wdr48 (WD repeat-containing protein 48) in Danio rerio

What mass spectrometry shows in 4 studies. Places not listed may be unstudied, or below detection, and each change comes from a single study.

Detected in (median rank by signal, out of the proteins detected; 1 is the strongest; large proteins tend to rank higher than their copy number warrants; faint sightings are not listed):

- brain	#480 of 710 (1 study)
- retina	#900 of 1300 (1 study)
- PAC2 cells	#2400 of 6400 (1 study)
- larval trunk	#3600 of 6800 (1 study)